Title: CAPZA1 F-actin-capping protein subunit alpha in Equus caballus [F6WWW7]

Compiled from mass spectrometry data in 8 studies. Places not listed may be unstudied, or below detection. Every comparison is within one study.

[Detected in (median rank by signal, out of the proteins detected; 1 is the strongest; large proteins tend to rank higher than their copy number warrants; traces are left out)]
  myofibroblasts — #260 of 3200 (1 study)
  synovial fluid — #260 of 670 (1 study)
  articular cartilage — #560 of 3000 (1 study)
  common digital extensor tendon — #650 of 3800 (1 study)
  superficial digital flexor tendon — #750 of 4600 (1 study)
  deep digital flexor tendon — #740 of 3900 (1 study)
  yolk sac fluid — #310 of 660 (1 study)
  endometrium — #610 of 2000 (1 study)
  dental pulp — #450 of 880 (1 study)
  right atrium — #3200 of 4800 (1 study)